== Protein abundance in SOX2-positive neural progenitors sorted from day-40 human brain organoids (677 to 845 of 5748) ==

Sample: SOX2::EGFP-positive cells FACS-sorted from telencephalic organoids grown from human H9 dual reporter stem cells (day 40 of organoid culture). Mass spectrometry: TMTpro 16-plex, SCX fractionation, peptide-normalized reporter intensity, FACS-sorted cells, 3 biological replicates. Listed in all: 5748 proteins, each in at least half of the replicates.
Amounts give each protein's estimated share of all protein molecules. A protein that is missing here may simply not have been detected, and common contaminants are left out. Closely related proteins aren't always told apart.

{"Rank": 677, "Gene": "COX6C", "Protein": "Cytochrome c oxidase subunit 6C", "Amount (%)": 0.034}
{"Rank": 678, "Gene": "CMPK1", "Protein": "UMP-CMP kinase", "Amount (%)": 0.034}
{"Rank": 679, "Gene": "RANBP3", "Protein": "Ran-binding protein 3", "Amount (%)": 0.034}
{"Rank": 680, "Gene": "BACC1", "Protein": "BPTF-associated chromatin complex component 1", "Amount (%)": 0.034}
{"Rank": 681, "Gene": "TIMM9", "Protein": "Mitochondrial import inner membrane translocase subunit Tim9", "Amount (%)": 0.034}
{"Rank": 682, "Gene": "CTNNBL1", "Protein": "Beta-catenin-like protein 1", "Amount (%)": 0.034}
{"Rank": 683, "Gene": "CORO1C", "Protein": "Coronin-1C", "Amount (%)": 0.034}
{"Rank": 684, "Gene": "PSMA2", "Protein": "Proteasome subunit alpha type-2", "Amount (%)": 0.034}
{"Rank": 685, "Gene": "NDUFA2", "Protein": "NADH dehydrogenase [ubiquinone] 1 alpha subcomplex subunit 2", "Amount (%)": 0.034}
{"Rank": 686, "Gene": "RFC4", "Protein": "Replication factor C subunit 4", "Amount (%)": 0.034}
{"Rank": 687, "Gene": "MAP1LC3B", "Protein": "Microtubule-associated protein 1 light chain 3 beta", "Amount (%)": 0.034}
{"Rank": 688, "Gene": "TOP2B", "Protein": "DNA topoisomerase 2-beta", "Amount (%)": 0.034}
{"Rank": 689, "Gene": "LRRC47", "Protein": "Leucine-rich repeat-containing protein 47", "Amount (%)": 0.034}
{"Rank": 690, "Gene": "MPDU1", "Protein": "Mannose-P-dolichol utilization defect 1 protein", "Amount (%)": 0.034}
{"Rank": 691, "Gene": "DNAJA1", "Protein": "DnaJ homolog subfamily A member 1", "Amount (%)": 0.034}
{"Rank": 692, "Gene": "P4HA1", "Protein": "Prolyl 4-hydroxylase subunit alpha-1", "Amount (%)": 0.034}
{"Rank": 693, "Gene": "EFTUD2", "Protein": "116 kDa U5 small nuclear ribonucleoprotein component", "Amount (%)": 0.034}
{"Rank": 694, "Gene": "DYNC1I2", "Protein": "Cytoplasmic dynein 1 intermediate chain 2", "Amount (%)": 0.034}
{"Rank": 695, "Gene": "GNAI2", "Protein": "Guanine nucleotide-binding protein G(i) subunit alpha-2", "Amount (%)": 0.034}
{"Rank": 696, "Gene": "PSMC1", "Protein": "26S proteasome regulatory subunit 4", "Amount (%)": 0.034}
{"Rank": 697, "Gene": "MYCBP", "Protein": "c-Myc-binding protein", "Amount (%)": 0.034}
{"Rank": 698, "Gene": "PAFAH1B2", "Protein": "Platelet-activating factor acetylhydrolase IB subunit alpha2", "Amount (%)": 0.034}
{"Rank": 699, "Gene": "SNRNP200", "Protein": "U5 small nuclear ribonucleoprotein 200 kDa helicase", "Amount (%)": 0.034}
{"Rank": 700, "Gene": "NPC2", "Protein": "NPC intracellular cholesterol transporter 2", "Amount (%)": 0.034}
{"Rank": 701, "Gene": "KDM1A", "Protein": "Lysine-specific histone demethylase 1A", "Amount (%)": 0.034}
{"Rank": 702, "Gene": "SUMO3", "Protein": "Small ubiquitin-related modifier 3", "Amount (%)": 0.034}
{"Rank": 703, "Gene": "EIF3C", "Protein": "Eukaryotic translation initiation factor 3 subunit C", "Amount (%)": 0.034}
{"Rank": 704, "Gene": "SNRNP40", "Protein": "U5 small nuclear ribonucleoprotein 40 kDa protein", "Amount (%)": 0.034}
{"Rank": 705, "Gene": "TCERG1", "Protein": "Transcription elongation regulator 1", "Amount (%)": 0.033}
{"Rank": 706, "Gene": "NDUFA7", "Protein": "NADH dehydrogenase [ubiquinone] 1 alpha subcomplex subunit 7", "Amount (%)": 0.033}
{"Rank": 707, "Gene": "EIF2S1", "Protein": "Eukaryotic translation initiation factor 2 subunit 1", "Amount (%)": 0.033}
{"Rank": 708, "Gene": "ESD", "Protein": "S-formylglutathione hydrolase", "Amount (%)": 0.033}
{"Rank": 709, "Gene": "EIF3L", "Protein": "Eukaryotic translation initiation factor 3 subunit L", "Amount (%)": 0.033}
{"Rank": 710, "Gene": "YARS1", "Protein": "Tyrosine--tRNA ligase, cytoplasmic", "Amount (%)": 0.033}
{"Rank": 711, "Gene": "GTF2F2", "Protein": "General transcription factor IIF subunit 2", "Amount (%)": 0.033}
{"Rank": 712, "Gene": "PSMD11", "Protein": "26S proteasome non-ATPase regulatory subunit 11", "Amount (%)": 0.033}
{"Rank": 713, "Gene": "PITPNB", "Protein": "Phosphatidylinositol transfer protein beta isoform", "Amount (%)": 0.033}
{"Rank": 714, "Gene": "GAR1", "Protein": "H/ACA ribonucleoprotein complex subunit 1", "Amount (%)": 0.033}
{"Rank": 715, "Gene": "PSMC4", "Protein": "26S proteasome regulatory subunit 6B", "Amount (%)": 0.033}
{"Rank": 716, "Gene": "VAT1L", "Protein": "Synaptic vesicle membrane protein VAT-1 homolog-like", "Amount (%)": 0.033}
{"Rank": 717, "Gene": "SND1", "Protein": "Staphylococcal nuclease domain-containing protein 1", "Amount (%)": 0.033}
{"Rank": 718, "Gene": "UBTF", "Protein": "Nucleolar transcription factor 1", "Amount (%)": 0.033}
{"Rank": 719, "Gene": "AIF1L", "Protein": "Allograft inflammatory factor 1-like", "Amount (%)": 0.033}
{"Rank": 720, "Gene": "ATP5PD", "Protein": "ATP synthase peripheral stalk subunit d, mitochondrial", "Amount (%)": 0.033}
{"Rank": 721, "Gene": "PPIH", "Protein": "Peptidyl-prolyl cis-trans isomerase H", "Amount (%)": 0.033}
{"Rank": 722, "Gene": "ALDH3A2", "Protein": "Aldehyde dehydrogenase family 3 member A2", "Amount (%)": 0.033}
{"Rank": 723, "Gene": "UBLCP1", "Protein": "Ubiquitin-like domain-containing CTD phosphatase 1", "Amount (%)": 0.033}
{"Rank": 724, "Gene": "CHCHD2", "Protein": "Coiled-coil-helix-coiled-coil-helix domain-containing protein 2", "Amount (%)": 0.033}
{"Rank": 725, "Gene": "UFC1", "Protein": "Ubiquitin-fold modifier-conjugating enzyme 1", "Amount (%)": 0.033}
{"Rank": 726, "Gene": "PAK2", "Protein": "Serine/threonine-protein kinase PAK 2", "Amount (%)": 0.033}
{"Rank": 727, "Gene": "IGF2BP3", "Protein": "Insulin-like growth factor 2 mRNA-binding protein 3", "Amount (%)": 0.033}
{"Rank": 728, "Gene": "CRIPT", "Protein": "Cysteine-rich PDZ-binding protein", "Amount (%)": 0.033}
{"Rank": 729, "Gene": "NDUFA8", "Protein": "NADH dehydrogenase [ubiquinone] 1 alpha subcomplex subunit 8", "Amount (%)": 0.033}
{"Rank": 730, "Gene": "CDC5L", "Protein": "Cell division cycle 5-like protein", "Amount (%)": 0.033}
{"Rank": 731, "Gene": "DLD", "Protein": "Dihydrolipoyl dehydrogenase, mitochondrial", "Amount (%)": 0.033}
{"Rank": 732, "Gene": "CDC37", "Protein": "Hsp90 co-chaperone Cdc37", "Amount (%)": 0.033}
{"Rank": 733, "Gene": "SMARCC2", "Protein": "SWI/SNF complex subunit SMARCC2", "Amount (%)": 0.033}
{"Rank": 734, "Gene": "DCTPP1", "Protein": "dCTP pyrophosphatase 1", "Amount (%)": 0.033}
{"Rank": 735, "Gene": "LHX2", "Protein": "LIM/homeobox protein Lhx2", "Amount (%)": 0.033}
{"Rank": 736, "Gene": "EIF2B1", "Protein": "Translation initiation factor eIF2B subunit alpha", "Amount (%)": 0.033}
{"Rank": 737, "Gene": "PFDN1", "Protein": "Prefoldin subunit 1", "Amount (%)": 0.033}
{"Rank": 738, "Gene": "OCIAD2", "Protein": "OCIA domain-containing protein 2", "Amount (%)": 0.033}
{"Rank": 739, "Gene": "CHMP1A", "Protein": "Charged multivesicular body protein 1a", "Amount (%)": 0.033}
{"Rank": 740, "Gene": "DDX23", "Protein": "Probable ATP-dependent RNA helicase DDX23", "Amount (%)": 0.033}
{"Rank": 741, "Gene": "ATXN10", "Protein": "Ataxin-10", "Amount (%)": 0.033}
{"Rank": 742, "Gene": "ALDOC", "Protein": "Fructose-bisphosphate aldolase C", "Amount (%)": 0.033}
{"Rank": 743, "Gene": "AHSA1", "Protein": "Activator of 90 kDa heat shock protein ATPase homolog 1", "Amount (%)": 0.033}
{"Rank": 744, "Gene": "CTPS2", "Protein": "CTP synthase 2", "Amount (%)": 0.033}
{"Rank": 745, "Gene": "DDX39B", "Protein": "Spliceosome RNA helicase DDX39B", "Amount (%)": 0.033}
{"Rank": 746, "Gene": "EIF6", "Protein": "Eukaryotic translation initiation factor 6", "Amount (%)": 0.033}
{"Rank": 747, "Gene": "EIF3F", "Protein": "Eukaryotic translation initiation factor 3 subunit F", "Amount (%)": 0.032}
{"Rank": 748, "Gene": "RARS1", "Protein": "Arginine--tRNA ligase, cytoplasmic", "Amount (%)": 0.032}
{"Rank": 749, "Gene": "COX7A2L", "Protein": "Cytochrome c oxidase subunit 7A2-like, mitochondrial", "Amount (%)": 0.032}
{"Rank": 750, "Gene": "TPR", "Protein": "Nucleoprotein TPR", "Amount (%)": 0.032}
{"Rank": 751, "Gene": "LSM8", "Protein": "U6 snRNA-associated Sm-like protein LSm8", "Amount (%)": 0.032}
{"Rank": 752, "Gene": "PIN1", "Protein": "Peptidyl-prolyl cis-trans isomerase NIMA-interacting 1", "Amount (%)": 0.032}
{"Rank": 753, "Gene": "ACAT2", "Protein": "Acetyl-CoA acetyltransferase, cytosolic", "Amount (%)": 0.032}
{"Rank": 754, "Gene": "DYNC1H1", "Protein": "Cytoplasmic dynein 1 heavy chain 1", "Amount (%)": 0.032}
{"Rank": 755, "Gene": "RIDA", "Protein": "2-iminobutanoate/2-iminopropanoate deaminase", "Amount (%)": 0.032}
{"Rank": 756, "Gene": "CNN2", "Protein": "Calponin-2", "Amount (%)": 0.032}
{"Rank": 757, "Gene": "C11orf98", "Protein": "Uncharacterized protein C11orf98", "Amount (%)": 0.032}
{"Rank": 758, "Gene": "KARS1", "Protein": "Lysine--tRNA ligase", "Amount (%)": 0.032}
{"Rank": 759, "Gene": "AKR7A2", "Protein": "Aflatoxin B1 aldehyde reductase member 2", "Amount (%)": 0.032}
{"Rank": 760, "Gene": "TMEM263", "Protein": "Transmembrane protein 263", "Amount (%)": 0.032}
{"Rank": 761, "Gene": "RAB14", "Protein": "Ras-related protein Rab-14", "Amount (%)": 0.032}
{"Rank": 762, "Gene": "CD59", "Protein": "CD59 glycoprotein", "Amount (%)": 0.032}
{"Rank": 763, "Gene": "CPNE1", "Protein": "Copine-1", "Amount (%)": 0.032}
{"Rank": 764, "Gene": "CREB1", "Protein": "Cyclic AMP-responsive element-binding protein 1", "Amount (%)": 0.032}
{"Rank": 765, "Gene": "ARF4", "Protein": "ADP-ribosylation factor 4", "Amount (%)": 0.032}
{"Rank": 766, "Gene": "SPTAN1", "Protein": "Spectrin alpha chain, non-erythrocytic 1", "Amount (%)": 0.032}
{"Rank": 767, "Gene": "NAPA", "Protein": "Alpha-soluble NSF attachment protein", "Amount (%)": 0.032}
{"Rank": 768, "Gene": "TRAPPC3", "Protein": "Trafficking protein particle complex subunit 3", "Amount (%)": 0.032}
{"Rank": 769, "Gene": "ACLY", "Protein": "ATP-citrate synthase", "Amount (%)": 0.032}
{"Rank": 770, "Gene": "HYOU1", "Protein": "Hypoxia up-regulated protein 1", "Amount (%)": 0.032}
{"Rank": 771, "Gene": "PSME3IP1", "Protein": "PSME3-interacting protein", "Amount (%)": 0.031}
{"Rank": 772, "Gene": "HDAC2", "Protein": "Histone deacetylase 2", "Amount (%)": 0.031}
{"Rank": 773, "Gene": "DYNC1LI1", "Protein": "Cytoplasmic dynein 1 light intermediate chain 1", "Amount (%)": 0.031}
{"Rank": 774, "Gene": "UROD", "Protein": "Uroporphyrinogen decarboxylase", "Amount (%)": 0.031}
{"Rank": 775, "Gene": "TFAM", "Protein": "Transcription factor A, mitochondrial", "Amount (%)": 0.031}
{"Rank": 776, "Gene": "SAFB", "Protein": "Scaffold attachment factor B1", "Amount (%)": 0.031}
{"Rank": 777, "Gene": "RPS27A", "Protein": "Ubiquitin-ribosomal protein eS31 fusion protein", "Amount (%)": 0.031}
{"Rank": 778, "Gene": "TXNDC12", "Protein": "Thioredoxin domain-containing protein 12", "Amount (%)": 0.031}
{"Rank": 779, "Gene": "BRK1", "Protein": "Protein BRICK1", "Amount (%)": 0.031}
{"Rank": 780, "Gene": "SPAG7", "Protein": "Sperm-associated antigen 7", "Amount (%)": 0.031}
{"Rank": 781, "Gene": "IPO5", "Protein": "Importin-5", "Amount (%)": 0.031}
{"Rank": 782, "Gene": "HTATSF1", "Protein": "17S U2 SnRNP complex component HTATSF1", "Amount (%)": 0.031}
{"Rank": 783, "Gene": "MYL12B", "Protein": "Myosin regulatory light chain 12B", "Amount (%)": 0.031}
{"Rank": 784, "Gene": "USP14", "Protein": "Ubiquitin carboxyl-terminal hydrolase 14", "Amount (%)": 0.031}
{"Rank": 785, "Gene": "TPM4", "Protein": "Tropomyosin alpha-4 chain", "Amount (%)": 0.031}
{"Rank": 786, "Gene": "PBDC1", "Protein": "Protein PBDC1", "Amount (%)": 0.031}
{"Rank": 787, "Gene": "HSPH1", "Protein": "Heat shock protein 105 kDa", "Amount (%)": 0.031}
{"Rank": 788, "Gene": "ARPC3", "Protein": "Actin-related protein 2/3 complex subunit 3", "Amount (%)": 0.031}
{"Rank": 789, "Gene": "CCDC124", "Protein": "Coiled-coil domain-containing protein 124", "Amount (%)": 0.031}
{"Rank": 790, "Gene": "GMFB", "Protein": "Glia maturation factor beta", "Amount (%)": 0.031}
{"Rank": 791, "Gene": "SMIM20", "Protein": "Small integral membrane protein 20", "Amount (%)": 0.031}
{"Rank": 792, "Gene": "STRAP", "Protein": "Serine-threonine kinase receptor-associated protein", "Amount (%)": 0.031}
{"Rank": 793, "Gene": "CNDP2", "Protein": "Cytosolic non-specific dipeptidase", "Amount (%)": 0.031}
{"Rank": 794, "Gene": "ARPC5", "Protein": "Actin-related protein 2/3 complex subunit 5", "Amount (%)": 0.03}
{"Rank": 795, "Gene": "ADD1", "Protein": "Alpha-adducin", "Amount (%)": 0.03}
{"Rank": 796, "Gene": "CHCHD3", "Protein": "MICOS complex subunit MIC19", "Amount (%)": 0.03}
{"Rank": 797, "Gene": "RHOA", "Protein": "Transforming protein RhoA", "Amount (%)": 0.03}
{"Rank": 798, "Gene": "MAPK1", "Protein": "Mitogen-activated protein kinase 1", "Amount (%)": 0.03}
{"Rank": 799, "Gene": "ATP1B3", "Protein": "Sodium/potassium-transporting ATPase subunit beta-3", "Amount (%)": 0.03}
{"Rank": 800, "Gene": "MRTO4", "Protein": "mRNA turnover protein 4 homolog", "Amount (%)": 0.03}
{"Rank": 801, "Gene": "DUT", "Protein": "Deoxyuridine 5'-triphosphate nucleotidohydrolase, mitochondrial", "Amount (%)": 0.03}
{"Rank": 802, "Gene": "CPNE3", "Protein": "Copine-3", "Amount (%)": 0.03}
{"Rank": 803, "Gene": "U2SURP", "Protein": "U2 snRNP-associated SURP motif-containing protein", "Amount (%)": 0.03}
{"Rank": 804, "Gene": "NSF", "Protein": "Vesicle-fusing ATPase", "Amount (%)": 0.03}
{"Rank": 805, "Gene": "SUCLG1", "Protein": "Succinate--CoA ligase [ADP/GDP-forming] subunit alpha, mitochondrial", "Amount (%)": 0.03}
{"Rank": 806, "Gene": "UBXN7", "Protein": "UBX domain-containing protein 7", "Amount (%)": 0.03}
{"Rank": 807, "Gene": "SNW1", "Protein": "SNW domain-containing protein 1", "Amount (%)": 0.03}
{"Rank": 808, "Gene": "GRHPR", "Protein": "Glyoxylate reductase/hydroxypyruvate reductase", "Amount (%)": 0.03}
{"Rank": 809, "Gene": "PPP1R8", "Protein": "Nuclear inhibitor of protein phosphatase 1", "Amount (%)": 0.03}
{"Rank": 810, "Gene": "LBR", "Protein": "Delta(14)-sterol reductase LBR", "Amount (%)": 0.03}
{"Rank": 811, "Gene": "DKC1", "Protein": "H/ACA ribonucleoprotein complex subunit DKC1", "Amount (%)": 0.03}
{"Rank": 812, "Gene": "NNT", "Protein": "NAD(P) transhydrogenase, mitochondrial", "Amount (%)": 0.03}
{"Rank": 813, "Gene": "SRP72", "Protein": "Signal recognition particle subunit SRP72", "Amount (%)": 0.03}
{"Rank": 814, "Gene": "HAT1", "Protein": "Histone acetyltransferase type B catalytic subunit", "Amount (%)": 0.03}
{"Rank": 815, "Gene": "CHLSN", "Protein": "Protein cholesin", "Amount (%)": 0.03}
{"Rank": 816, "Gene": "SEC61B", "Protein": "Protein transport protein Sec61 subunit beta", "Amount (%)": 0.03}
{"Rank": 817, "Gene": "EIF3G", "Protein": "Eukaryotic translation initiation factor 3 subunit G", "Amount (%)": 0.03}
{"Rank": 818, "Gene": "ARCN1", "Protein": "Coatomer subunit delta", "Amount (%)": 0.03}
{"Rank": 819, "Gene": "ATIC", "Protein": "Bifunctional purine biosynthesis protein ATIC", "Amount (%)": 0.03}
{"Rank": 820, "Gene": "PPP5C", "Protein": "Serine/threonine-protein phosphatase 5", "Amount (%)": 0.03}
{"Rank": 821, "Gene": "DCTN1", "Protein": "Dynactin subunit 1", "Amount (%)": 0.03}
{"Rank": 822, "Gene": "ERLIN2", "Protein": "Erlin-2", "Amount (%)": 0.03}
{"Rank": 823, "Gene": "BLVRA", "Protein": "Biliverdin reductase A", "Amount (%)": 0.029}
{"Rank": 824, "Gene": "CHD4", "Protein": "Chromodomain-helicase-DNA-binding protein 4", "Amount (%)": 0.029}
{"Rank": 825, "Gene": "MSH6", "Protein": "DNA mismatch repair protein Msh6", "Amount (%)": 0.029}
{"Rank": 826, "Gene": "CELF2", "Protein": "CUGBP Elav-like family member 2", "Amount (%)": 0.029}
{"Rank": 827, "Gene": "HSBP1", "Protein": "Heat shock factor-binding protein 1", "Amount (%)": 0.029}
{"Rank": 828, "Gene": "PFDN2", "Protein": "Prefoldin subunit 2", "Amount (%)": 0.029}
{"Rank": 829, "Gene": "CDV3", "Protein": "Protein CDV3 homolog", "Amount (%)": 0.029}
{"Rank": 830, "Gene": "ARL2", "Protein": "ADP-ribosylation factor-like protein 2", "Amount (%)": 0.029}
{"Rank": 831, "Gene": "EBNA1BP2", "Protein": "Probable rRNA-processing protein EBP2", "Amount (%)": 0.029}
{"Rank": 832, "Gene": "IPO9", "Protein": "Importin-9", "Amount (%)": 0.029}
{"Rank": 833, "Gene": "GLUD1", "Protein": "Glutamate dehydrogenase 1, mitochondrial", "Amount (%)": 0.029}
{"Rank": 834, "Gene": "USP39", "Protein": "Ubiquitin carboxyl-terminal hydrolase 39", "Amount (%)": 0.029}
{"Rank": 835, "Gene": "SEPHS1", "Protein": "Selenide, water dikinase 1", "Amount (%)": 0.029}
{"Rank": 836, "Gene": "MTA2", "Protein": "Metastasis-associated protein MTA2", "Amount (%)": 0.029}
{"Rank": 837, "Gene": "KLC1", "Protein": "Kinesin light chain 1", "Amount (%)": 0.029}
{"Rank": 838, "Gene": "PDLIM5", "Protein": "PDZ and LIM domain protein 5", "Amount (%)": 0.029}
{"Rank": 839, "Gene": "PLIN3", "Protein": "Perilipin-3", "Amount (%)": 0.029}
{"Rank": 840, "Gene": "FAM98B", "Protein": "Protein FAM98B", "Amount (%)": 0.029}
{"Rank": 841, "Gene": "MRPL12", "Protein": "Large ribosomal subunit protein bL12m", "Amount (%)": 0.029}
{"Rank": 842, "Gene": "PSMB1", "Protein": "Proteasome subunit beta type-1", "Amount (%)": 0.029}
{"Rank": 843, "Gene": "PSMD6", "Protein": "26S proteasome non-ATPase regulatory subunit 6", "Amount (%)": 0.029}
{"Rank": 844, "Gene": "FH", "Protein": "Fumarate hydratase, mitochondrial", "Amount (%)": 0.029}
{"Rank": 845, "Gene": "RAB18", "Protein": "Ras-related protein Rab-18", "Amount (%)": 0.029}